== anxa3b, Annexin in Danio rerio ==

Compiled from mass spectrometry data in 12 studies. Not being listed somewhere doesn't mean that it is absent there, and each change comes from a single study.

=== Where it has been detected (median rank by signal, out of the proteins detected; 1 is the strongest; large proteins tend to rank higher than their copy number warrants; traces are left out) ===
atrium	no. 350 of 5300 (1 study)
eye	no. 330 of 2700 (1 study)
ventricle	no. 480 of 5000 (1 study)
gastrointestinal tract	no. 290 of 1700 (1 study)
larval trunk	no. 590 of 5700 (1 study)
sperm	no. 790 of 4700 (1 study)
liver	no. 960 of 5200 (1 study)
heart atrium	no. 420 of 830 (1 study)
PAC2 cells	no. 1300 of 6400 (1 study)
heart	no. 640 of 1200 (1 study)
testis	no. 630 of 1100 (1 study)
endothelial cells	no. 1100 of 2000 (1 study)

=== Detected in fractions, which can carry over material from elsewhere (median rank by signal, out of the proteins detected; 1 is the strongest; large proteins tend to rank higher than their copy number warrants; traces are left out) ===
lens, cortex	no. 140 of 1600 (1 study)
lens, nucleus	no. 200 of 1500 (1 study)

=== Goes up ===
zebrafish PAC2 embryonic cell line cultured cells | day 14 (stationary phase) vs day 8 (exponential phase) | 1.7-fold (n=4)
zebrafish PAC2 embryonic cell line cultured cells | day 28 (late stationary phase) vs day 4 (early exponential phase) | 3.1-fold (n=3)
zebrafish PAC2 embryonic cell line cultured cells | day 18 (early stationary phase) vs day 7 (mid-exponential phase) | 2.3-fold (n=3)